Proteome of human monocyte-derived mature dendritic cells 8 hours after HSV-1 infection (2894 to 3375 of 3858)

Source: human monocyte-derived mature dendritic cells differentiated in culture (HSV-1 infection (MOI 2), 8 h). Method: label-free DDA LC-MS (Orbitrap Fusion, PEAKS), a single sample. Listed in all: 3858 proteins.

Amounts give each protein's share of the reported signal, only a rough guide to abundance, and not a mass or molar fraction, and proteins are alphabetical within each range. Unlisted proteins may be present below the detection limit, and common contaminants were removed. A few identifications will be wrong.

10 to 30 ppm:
AAAS (Aladin); AACS (Acetoacetyl-CoA synthetase); AAR2 (Protein AAR2 homolog); ACVRL1 (Serine/threonine-protein kinase receptor); AGAP3 (Arf-GAP with GTPase, ANK repeat and PH domain-containing protein 3); AIFM2 (Ferroptosis suppressor protein 1); AKAP9 (A-kinase anchor protein 9); ANKHD1 (Ankyrin repeat and KH domain-containing protein 1); ANTXR2 (Anthrax toxin receptor 2).
ARID1B (AT-rich interactive domain-containing protein 1B); ARL1 (ADP-ribosylation factor-like protein 1); ARMC8 (Armadillo repeat-containing protein 8); ATL1 (Atlastin-1); ATP2B3 (Plasma membrane calcium-transporting ATPase 3); ATP6V0A1 (V-type proton ATPase 116 kDa subunit a 1); AVL9 (Late secretory pathway protein AVL9 homolog); B3GLCT (Beta-1,3-glucosyltransferase); BAG2 (BAG family molecular chaperone regulator 2).
BAG5 (BAG family molecular chaperone regulator 5); BCR (Breakpoint cluster region protein); BLOC1S2 (Biogenesis of lysosome-related organelles complex 1 subunit 2); BRAP (BRCA1-associated protein); BUD31 (Protein BUD31 homolog); CAMSAP1 (Calmodulin-regulated spectrin-associated protein 1); CCAR1 (Cell division cycle and apoptosis regulator protein 1); CCL17 (C-C motif chemokine 17); CD2BP2 (CD2 antigen cytoplasmic tail-binding protein 2).
CD36 (Platelet glycoprotein 4); CD80 (T-lymphocyte activation antigen CD80); CDC34 (Ubiquitin-conjugating enzyme E2 R1); CDC42EP4 (Cdc42 effector protein 4); CDC5L (Cell division cycle 5-like protein); CELF1 (CUG triplet repeat RNA binding protein 1 isoform CRA_c); CERT1 (Ceramide transfer protein); CLCN5 (H(+)/Cl(-) exchange transporter 5); CLMN (Calmin).
CLPTM1 (Putative lipid scramblase CLPTM1); CLPTM1L (Cisplatin resistance related protein CRR9p isoform CRA_c); COASY (Bifunctional coenzyme A synthase); COG4 (Conserved oligomeric Golgi complex subunit 4); COMMD7 (COMM domain-containing protein 7); COPS7A (COP9 signalosome complex subunit 7a); CPSF4 (Cleavage and polyadenylation-specificity factor subunit 4); CR1 (Complement receptor type 1); CRTAP (Cartilage-associated protein).
CRYL1 (Lambda-crystallin homolog); CUX1 (Homeobox protein cut-like 1); DAGLB (Sn1-specific diacylglycerol lipase beta); DCUN1D3 (DCN1-like protein 3); DEF6 (Differentially expressed in FDCP 6 homolog); DENND4A (C-myc promoter-binding protein); DHX58 (ATP-dependent RNA helicase DHX58); DNAJC10 (DnaJ homolog subfamily C member 10); DOCK4 (Dedicator of cytokinesis protein 4).
DPEP3 (Dipeptidase 3); DPYD (Dihydropyrimidine dehydrogenase [NADP(+)]); DSP (Desmoplakin); DYNC1LI2 (Cytoplasmic dynein 1 light intermediate chain 2); EIF1AD (Probable RNA-binding protein EIF1AD); EMC4 (ER membrane protein complex subunit 4); EPB41 (EPB41 protein); ETV3 (ETS translocation variant 3); EXOC4 (Exocyst complex component 4).
EXOSC6 (Exosome complex component MTR3); FBXO7 (F-box only protein 7); FCER2 (Low affinity immunoglobulin epsilon Fc receptor); FCHSD1 (F-BAR and double SH3 domains protein 1); FEN1 (Flap endonuclease 1); FNDC3B (Fibronectin type III domain-containing protein 3B); FUNDC2 (FUN14 domain-containing protein 2); FXR2 (RNA-binding protein FXR2); FYB1 (FYN-binding protein 1).
GABPA (GA-binding protein alpha chain); GADD45GIP1 (Large ribosomal subunit protein mL64); GALK2 (N-acetylgalactosamine kinase); GALNT7 (N-acetylgalactosaminyltransferase 7); GDE1 (Glycerophosphodiester phosphodiesterase 1); GFM2 (Ribosome-releasing factor 2, mitochondrial); GGPS1 (Geranylgeranyl pyrophosphate synthase); GON7 (EKC/KEOPS complex subunit GON7); GPAT4 (Glycerol-3-phosphate acyltransferase 4).
GPCPD1 (Glycerophosphocholine phosphodiesterase GPCPD1); hCG_1984214 (HCG1984214 isoform CRA_a); HEATR3 (HEAT repeat-containing protein 3); HLA-F (HLA class I histocompatibility antigen, alpha chain F); HS2ST1 (Heparan sulfate 2-O-sulfotransferase 1); HYPK (Huntingtin-interacting protein K); IFIT5 (Interferon-induced protein with tetratricopeptide repeats 5); IL18 (Interleukin-18); ILKAP (Integrin-linked kinase-associated serine/threonine phosphatase 2C).
IMPACT (Protein IMPACT); INTS3 (Integrator complex subunit 3); IRAK4 (Interleukin-1 receptor-associated kinase 4); ISY1 (Pre-mRNA-splicing factor ISY1 homolog); KCMF1 (E3 ubiquitin-protein ligase KCMF1); KDM1A (Lysine-specific histone demethylase 1A); KIAA0513 (Uncharacterized protein KIAA0513); LDAH (Lipid droplet-associated hydrolase); LMF2 (Lipase maturation factor 2).
LNPK (Endoplasmic reticulum junction formation protein lunapark); LRP1 (Prolow-density lipoprotein receptor-related protein 1); LYAR (Cell growth-regulating nucleolar protein); LYRM7 (Complex III assembly factor LYRM7); MAN1A1 (Mannosyl-oligosaccharide 1,2-alpha-mannosidase IA); MAN2A1 (Alpha-mannosidase 2); MAP2K3 (Dual specificity mitogen-activated protein kinase kinase 3); MAPK9 (Mitogen-activated protein kinase 9); MECP2 (Methyl-CpG-binding protein 2).
MGAT2 (Alpha-1,6-mannosyl-glycoprotein 2-beta-N-acetylglucosaminyltransferase); MLEC (Malectin); MLST8 (Target of rapamycin complex subunit LST8); MPI (Mannose-6-phosphate isomerase); MRE11 (Double-strand break repair protein MRE11); MRPL11 (Large ribosomal subunit protein uL11m); MRPL14 (Large ribosomal subunit protein uL14m); MRPL24 (Large ribosomal subunit protein uL24m); MRPL54 (Large ribosomal subunit protein mL54).
MRPS22 (Small ribosomal subunit protein mS22); MRPS23 (Small ribosomal subunit protein mS23); MRPS25 (Small ribosomal subunit protein mS25); MRPS30 (Large ribosomal subunit protein mL65); MRPS9 (Small ribosomal subunit protein uS9m); MRRF (Ribosome-recycling factor, mitochondrial); MRTO4 (mRNA turnover protein 4 homolog); MTA2 (Metastasis-associated protein MTA2); MTHFS (5-formyltetrahydrofolate cyclo-ligase).
MTOR (Serine/threonine-protein kinase mTOR); NAIP (Baculoviral IAP repeat-containing protein 1); NCK1 (SH2/SH3 adapter protein NCK1); NELFA (Negative elongation factor A); NELFE (Negative elongation factor E); NPC1 (NPC intracellular cholesterol transporter 1); NQO2 (Ribosyldihydronicotinamide dehydrogenase [quinone]); NTMT1 (N-terminal Xaa-Pro-Lys N-methyltransferase 1); NUCB2 (Nucleobindin 2 isoform CRA_b).
NUDCD1 (NudC domain-containing protein 1); NUP153 (Nuclear pore complex protein Nup153); NUP160 (Nuclear pore complex protein Nup160); NUP205 (Nuclear pore complex protein Nup205); OPTN (Optineurin); OSBPL11 (Oxysterol-binding protein-related protein 11); PAIP2 (Polyadenylate-binding protein-interacting protein 2); PCM1 (Pericentriolar material 1 protein); PDIA5 (Protein disulfide-isomerase A5).
PDP1 ([Pyruvate dehydrogenase [acetyl-transferring]]-phosphatase 1, mitochondrial); PGAM5 (Serine/threonine-protein phosphatase PGAM5, mitochondrial); PHKA2 (Phosphorylase b kinase regulatory subunit alpha, liver isoform); PI4KA (Phosphatidylinositol 4-kinase alpha); PIP5K1C (Phosphatidylinositol 4-phosphate 5-kinase type-1 gamma); PITHD1 (PITH domain-containing protein 1); PKD2 (Polycystin-2); PLA2G4A (Cytosolic phospholipase A2); PLEKHA5 (PLEKHA5 protein).
PMVK (Phosphomevalonate kinase); PNKP (Bifunctional polynucleotide phosphatase/kinase); POLR2G (DNA-directed RNA polymerase II subunit RPB7); POU2F1 (POU domain protein); PPFIBP1 (Liprin-beta-1); PPP2R5C (Serine/threonine-protein phosphatase 2A 56 kDa regulatory subunit gamma isoform); PPP3R1 (Calcineurin subunit B type 1); PPP4R2 (Serine/threonine-protein phosphatase 4 regulatory subunit 2); PPP6R2 (Serine/threonine-protein phosphatase 6 regulatory subunit 2).
PRP4K (Serine/threonine-protein kinase PRP4 homolog); PRPF3 (U4/U6 small nuclear ribonucleoprotein Prp3); PTBP1 (Polypyrimidine tract-binding protein 1); PTGIR (Prostacyclin receptor); PTMA (Prothymosin alpha); PTPN9 (Tyrosine-protein phosphatase non-receptor type 9); QTRT1 (Queuine tRNA-ribosyltransferase catalytic subunit 1); RAB20 (Ras-related protein Rab-20); RAB22A (Ras-related protein Rab-22A).
RAB29 (Ras-related protein Rab-7L1); RAB2B (Ras-related protein Rab-2B); RAF1 (RAF proto-oncogene serine/threonine-protein kinase); RANBP10 (Ran-binding protein 10); RASAL1 (RasGAP-activating-like protein 1); RBBP6 (E3 ubiquitin-protein ligase RBBP6); RBM10 (RNA-binding protein 10); RBM17 (Splicing factor 45); RBM42 (RNA-binding protein 42).
RCOR1 (REST corepressor 1); REEP3 (Receptor expression-enhancing protein 3); RHBDF2 (Inactive rhomboid protein 2); RNF170 (E3 ubiquitin-protein ligase RNF170); RYBP (RING1 and YY1-binding protein); SAP18 (Histone deacetylase complex subunit SAP18); SAP30BP (SAP30-binding protein); SCAMP4 (Secretory carrier-associated membrane protein 4); SCRN1 (Secernin-1).
SCRN2 (Secernin-2); SDC2 (Syndecan-2); SERINC1 (Serine incorporator 1); SHC1 (SHC-transforming protein 1); SIN3A (Paired amphipathic helix protein Sin3a); SLC1A4 (Neutral amino acid transporter A); SLC25A12 (Electrogenic aspartate/glutamate antiporter SLC25A12, mitochondrial); SLC4A2 (Anion exchange protein 2); SLC7A5 (Large neutral amino acids transporter small subunit 1).
SLMAP (Sarcolemmal membrane-associated protein); SMARCD1 (SWI/SNF-related matrix-associated actin-dependent regulator of chromatin subfamily D member 1); SMCHD1 (Structural maintenance of chromosomes flexible hinge domain-containing protein 1); SMG8 (Nonsense-mediated mRNA decay factor SMG8); SMG9 (Nonsense-mediated mRNA decay factor SMG9); SNW1 (SNW domain-containing protein 1); SNX15 (Sorting nexin-15); SNX29 (Sorting nexin-29); SQLE (Squalene monooxygenase).
SRPK2 (SRSF protein kinase 2); SRSF12 (Serine/arginine-rich splicing factor 12); STARD3 (StAR-related lipid transfer protein 3); STAT4 (Signal transducer and activator of transcription 4); STK38 (Serine/threonine-protein kinase 38); STK39 (STE20/SPS1-related proline-alanine-rich protein kinase); STRIP1 (Striatin-interacting protein 1); STRN4 (Striatin-4); STX3 (Syntaxin-3).
STX5 (Syntaxin-5); SYNRG (Synergin gamma); TAB2 (TGF-beta-activated kinase 1 and MAP3K7-binding protein 2); TACC1 (Transforming acidic coiled-coil-containing protein 1); TAF10 (Transcription initiation factor TFIID subunit 10); TBC1D15 (TBC1 domain family member 15); TBC1D22A (TBC1 domain family member 22A); TBCD (Tubulin-specific chaperone D); TBCEL (Tubulin-specific chaperone cofactor E-like protein).
THOC1 (THO complex subunit 1); THOC6 (THO complex subunit 6); TLE3 (Transducin-like enhancer protein 3); TLR8 (Toll-like receptor 8); TMEM192 (Transmembrane protein 192); TMEM214 (Transmembrane protein 214); TMUB1 (Transmembrane and ubiquitin-like domain-containing protein 1); TNIP2 (TNFAIP3-interacting protein 2); TP53I3 (Quinone oxidoreductase PIG3).
TRAPPC1 (Trafficking protein particle complex subunit 1); TRAPPC10 (Trafficking protein particle complex subunit 10); TRAPPC13 (Trafficking protein particle complex subunit 13); TRAPPC5 (Trafficking protein particle complex subunit 5); TRIM56 (E3 ubiquitin-protein ligase TRIM56); TRIP12 (E3 ubiquitin-protein ligase TRIP12); TRMT10C (tRNA methyltransferase 10 homolog C); TRRAP (Transformation/transcription domain-associated protein); TSNAX (Translin-associated protein X).
UBE2O ((E3-independent) E2 ubiquitin-conjugating enzyme); UBL4A (Ubiquitin-like protein 4A); UCHL5 (Ubiquitin carboxyl-terminal hydrolase); UL21 (Tegument protein UL21) from Human herpesvirus 1; USP11 (Ubiquitin carboxyl-terminal hydrolase 11); UVRAG (UV radiation resistance-associated gene protein); VCPIP1 (Deubiquitinating protein VCPIP1); VIPAS39 (Spermatogenesis-defective protein 39 homolog); VPS35L (VPS35 endosomal protein-sorting factor-like).
VPS41 (Vacuolar protein sorting-associated protein 41 homolog); VPS52 (Vacuolar protein sorting-associated protein 52 homolog); VPS53 (Vacuolar protein sorting-associated protein 53 homolog); WDR48 (WD repeat-containing protein 48); XPOT (Exportin-T); XRCC4 (DNA repair protein XRCC4); YBX1 (Y-box-binding protein 1); YTHDF2 (YTH domain-containing family protein 2); ZC3H11A (Zinc finger CCCH domain-containing protein 11A).
ZC3H4 (Zinc finger CCCH domain-containing protein 4); ZC3H7A (Zinc finger CCCH domain-containing protein 7A); ZC3HAV1 (Zinc finger CCCH-type antiviral protein 1); ZDHHC13 (Palmitoyltransferase ZDHHC13); ZFPL1 (Zinc finger protein-like 1); ZMAT2 (Zinc finger matrin-type protein 2); ZNFX1 (NFX1-type zinc finger-containing protein 1); ZRANB2 (Zinc finger Ran-binding domain-containing protein 2).

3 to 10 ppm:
ABCB7 (Iron-sulfur clusters transporter ABCB7, mitochondrial); ABCC1 (Multidrug resistance-associated protein 1); ABCD1 (ATP-binding cassette sub-family D member 1); ACSS1 (Acetyl-coenzyme A synthetase 2-like, mitochondrial); ADD3 (Gamma-adducin); AKT2 (RAC-beta serine/threonine-protein kinase); ALAS1 (5-aminolevulinate synthase, non-specific, mitochondrial); ALG12 (Dol-P-Man:Man(7)GlcNAc(2)-PP-Dol alpha-1,6-mannosyltransferase); ANKMY2 (Ankyrin repeat and MYND domain-containing protein 2); ANKRD28 (Serine/threonine-protein phosphatase 6 regulatory ankyrin repeat subunit A); ANO10 (Anoctamin-10); AP1S1 (AP-1 complex subunit sigma-1A); APOD (Apolipoprotein D); ASH2L (Set1/Ash2 histone methyltransferase complex subunit ASH2); ASRGL1 (Isoaspartyl peptidase/L-asparaginase); ATAD3A (ATPase family AAA domain-containing protein 3A); ATG101 (Autophagy-related protein 101); ATG2A (Autophagy-related protein 2 homolog A); ATG9A (Autophagy-related protein 9A); BIN1 (Myc box-dependent-interacting protein 1); BIRC3 (Baculoviral IAP repeat-containing protein 3); BPNT2 (Golgi-resident adenosine 3',5'-bisphosphate 3'-phosphatase); BRD4 (Bromodomain-containing protein 4); CALCRL (Calcitonin gene-related peptide type 1 receptor); CASP8 (Caspase-8); CDC23 (Cell division cycle protein 23 homolog); CIAO2B (Cytosolic iron-sulfur assembly component 2B); CLTCL1 (Clathrin heavy chain 2).
CORO7 (Coronin-7); CPQ (Carboxypeptidase Q); CRELD1 (Protein disulfide isomerase CRELD1); CSNK1A1 (Casein kinase I isoform alpha); CSNK1D (Casein kinase I isoform delta); CST7 (Cystatin-F); CTCF (Transcriptional repressor CTCF); CTR9 (RNA polymerase-associated protein CTR9 homolog); CWF19L1 (CWF19-like protein 1); CXorf38 (Uncharacterized protein CXorf38); DBN1 (Drebrin); DDX18 (ATP-dependent RNA helicase DDX18); DHX38 (Pre-mRNA-splicing factor ATP-dependent RNA helicase PRP16); DIDO1 (Death-inducer obliterator 1); DNAJC2 (DnaJ homolog subfamily C member 2); DOP1B (Protein DOP1B); DRG2 (Developmentally-regulated GTP-binding protein 2); EIF1B (Eukaryotic translation initiation factor 1b); EIF2AK2 (Interferon-induced, double-stranded RNA-activated protein kinase); EIPR1 (EARP and GARP complex-interacting protein 1); ELMSAN1 (ELM2 and SANT domain-containing protein 1); ELOVL1 (Very long chain fatty acid elongase 1); EPDR1 (Mammalian ependymin-related protein 1); EXOSC10 (Exosome complex component 10); EXOSC9 (Exosome complex component RRP45); FADD (FAS-associated death domain protein); FAM114A2 (Protein FAM114A2); FAS (Tumor necrosis factor receptor superfamily member 6).
FBXW11 (F-box/WD repeat-containing protein 11); FECH (Ferrochelatase, mitochondrial); FLAD1 (FAD synthase); FRMD8 (FERM domain-containing protein 8); GATAD2B (Transcriptional repressor p66-beta); GBP4 (Guanylate-binding protein 4); GGA3 (ADP-ribosylation factor-binding protein GGA3); GGT5 (Glutathione hydrolase 5 proenzyme); GIGYF2 (GRB10-interacting GYF protein 2); GLUL (Glutamine synthetase); GPAT3 (Glycerol-3-phosphate acyltransferase 3); GPHN (Gephyrin); GRAMD4 (GRAM domain-containing protein 4); GRWD1 (Glutamate-rich WD repeat-containing protein 1); GSK3B (Glycogen synthase kinase-3 beta); GTF2E1 (General transcription factor IIE subunit 1); GTF2E2 (Transcription initiation factor IIE subunit beta); GTF2F1 (General transcription factor IIF subunit 1); HDAC6 (Protein deacetylase HDAC6); HMBS (Porphobilinogen deaminase); HSD17B7 (3-keto-steroid reductase/17-beta-hydroxysteroid dehydrogenase 7); IFIH1 (Interferon-induced helicase C domain-containing protein 1); IFT25 (Intraflagellar transport protein 25 homolog); IFT27 (Intraflagellar transport protein 27 homolog); INPP1 (Inositol polyphosphate 1-phosphatase); INTS7 (Integrator complex subunit 7); IRF3 (Interferon regulatory factor 3); ISG15 (Ubiquitin-like protein ISG15).
ITGA4 (Integrin alpha-4); JAK2 (Tyrosine-protein kinase JAK2); LRSAM1 (E3 ubiquitin-protein ligase LRSAM1); LSM1 (U6 snRNA-associated Sm-like protein LSm1); MAPK3 (Mitogen-activated protein kinase 3); MAPKBP1 (Mitogen-activated protein kinase-binding protein 1); MARK3 (MAP/microtubule affinity-regulating kinase 3); MCM5 (DNA helicase); MCU (Calcium uniporter protein mitochondrial); MED24 (Mediator of RNA polymerase II transcription subunit 24); METTL3 (N(6)-adenosine-methyltransferase catalytic subunit METTL3); MIB1 (E3 ubiquitin-protein ligase MIB1); MKRN1 (E3 ubiquitin-protein ligase makorin-1); MON1B (Vacuolar fusion protein MON1 homolog B); MPP1 (55 kDa erythrocyte membrane protein); MPZL1 (Myelin protein zero-like protein 1); MRPL13 (Large ribosomal subunit protein uL13m); MRPL23 (Large ribosomal subunit protein uL23m); MRPL41 (Large ribosomal subunit protein mL41); MRPL48 (Large ribosomal subunit protein mL48); MRPL53 (Large ribosomal subunit protein mL53); MRPS34 (Small ribosomal subunit protein mS34); MTM1 (Myotubularin); MVB12A (Multivesicular body subunit 12A); NAT10 (RNA cytidine acetyltransferase); NAV1 (Neuron navigator 1); NCBP3 (Nuclear cap-binding protein subunit 3); NDUFA11 (NADH dehydrogenase [ubiquinone] 1 alpha subcomplex subunit 11).
NDUFAF2 (NADH dehydrogenase [ubiquinone] 1 alpha subcomplex assembly factor 2); NELFCD (Negative elongation factor C/D); NFXL1 (NF-X1-type zinc finger protein NFXL1); NFYA (Nuclear transcription factor Y subunit alpha); NLN (Neurolysin, mitochondrial); NOP2 (28S rRNA (cytosine(4447)-C(5))-methyltransferase); NOP9 (Nucleolar protein 9); NOTCH2 (Neurogenic locus notch homolog protein 2); NRP1 (Neuropilin); NUDT4 (Diphosphoinositol polyphosphate phosphohydrolase 2); NUP37 (Nucleoporin Nup37); NXF1 (Nuclear RNA export factor 1); OGFRL1 (Opioid growth factor receptor-like protein 1); OSBPL3 (Oxysterol-binding protein-related protein 3); OSBPL9 (Oxysterol-binding protein-related protein 9); OTUD4 (OTU domain-containing protein 4); P3H1 (Prolyl 3-hydroxylase 1); PARP10 (Poly [ADP-ribose] polymerase); PARP14 (Poly(ADP-ribose) polymerase family member 14); PARP9 (Protein mono-ADP-ribosyltransferase PARP9); PFKFB2 (6-phosphofructo-2-kinase/fructose-2,6-bisphosphatase 2); PHF6 (PHD finger protein 6); PIGS (GPI-anchor transamidase component PIGS); PIK3R5 (Phosphoinositide 3-kinase regulatory subunit 5); PLXNC1 (Plexin-C1); POGLUT3 (Protein O-glucosyltransferase 3); PPIH (Peptidyl-prolyl cis-trans isomerase H); PPP1R12C (Protein phosphatase 1 regulatory subunit 12C).
PPP2R5A (Serine/threonine-protein phosphatase 2A 56 kDa regulatory subunit alpha isoform); PRAG1 (Inactive tyrosine-protein kinase PRAG1); PRCC (Proline-rich protein PRCC); PRKAA2 (Non-specific serine/threonine protein kinase); PSMG1 (Proteasome assembly chaperone 1); RABEP1 (Rab GTPase-binding effector protein 1); RASA1 (Ras GTPase-activating protein 1); RBBP5 (Retinoblastoma-binding protein 5); RBBP9 (Serine hydrolase RBBP9); RBM47 (RNA-binding protein 47); RDH14 (Retinol dehydrogenase 14); RENBP (N-acylglucosamine 2-epimerase); RGS14 (Regulator of G-protein signaling 14); RGS19 (Regulator of G-protein signaling 19); RNF20 (E3 ubiquitin-protein ligase BRE1A); RTF2 (Replication termination factor 2); SBF1 (Myotubularin-related protein 5); SCAF1 (Splicing factor, arginine/serine-rich 19); SCAF4 (SR-related and CTD-associated factor 4); SCLY (Selenocysteine lyase); SELENOS (Selenoprotein S); SGSH (N-sulphoglucosamine sulphohydrolase); SLIT1 (Slit homolog 1 protein); SMAD2 (Mothers against decapentaplegic homolog 2); SMARCA2 (SWI/SNF-related matrix-associated actin-dependent regulator of chromatin subfamily A member 2); SMARCC1 (SWI/SNF complex subunit SMARCC1); SNTB1 (Beta-1-syntrophin); SPRED2 (Sprouty-related, EVH1 domain-containing protein 2).
SPRYD4 (SPRY domain-containing protein 4); SSH1 (Protein phosphatase Slingshot homolog 1); STAMBP (STAM-binding protein); STAU1 (Double-stranded RNA-binding protein Staufen homolog 1); STING1 (Stimulator of interferon genes protein); SUN2 (SUN domain-containing protein 2); SYNJ1 (Synaptojanin-1); TBC1D23 (TBC1 domain family member 23); TBCE (Tubulin-specific chaperone E); TCP11L1 (T-complex protein 11-like protein 1); THOC7 (THO complex subunit 7); TLE1 (Transducin-like enhancer protein 1); TMEM165 (Transmembrane protein 165); TMF1 (TATA element modulatory factor); TMX4 (Thioredoxin-related transmembrane protein 4); TNFRSF4 (Tumor necrosis factor receptor superfamily member 4); TNPO2 (Transportin-2); TOR2A (Torsin-2A); TOR4A (Torsin-4A); TPM1 (Tropomyosin alpha-1 chain); TRIM33 (E3 ubiquitin-protein ligase TRIM33); TRIM38 (E3 ubiquitin-protein ligase TRIM38); TSPAN14 (Tetraspanin); TYK2 (Tyrosine-protein kinase); UBE2R2 (Ubiquitin-conjugating enzyme E2 R2); UL24 (Protein UL24) from Human herpesvirus 1; UL36 (Large tegument protein deneddylase) from Human herpesvirus 1; UL8 (DNA helicase/primase complex-associated protein) from Human herpesvirus 1.
UL9 (Replication origin-binding protein) from Human herpesvirus 1; UMAD1 (UBAP1-MVB12-associated (UMA)-domain containing protein 1); UPF2 (Regulator of nonsense transcripts 2); VPS45 (Vacuolar protein sorting-associated protein 45); WDR7 (WD repeat-containing protein 7); XIAP (E3 ubiquitin-protein ligase XIAP); XRN1 (5'-3' exoribonuclease 1); YARS2 (Tyrosine--tRNA ligase, mitochondrial); YIPF3 (Protein YIPF3); YLPM1 (YLP motif-containing protein 1); ZC3H15 (Zinc finger CCCH domain-containing protein 15); ZFYVE1 (Zinc finger FYVE domain-containing protein 1); ZFYVE16 (Zinc finger FYVE domain-containing protein 16); ZFYVE26 (Zinc finger FYVE domain-containing protein 26); ZGPAT (Zinc finger CCCH-type with G patch domain-containing protein); ZNF185 (Zinc finger protein 185); ZNF330 (Zinc finger protein 330).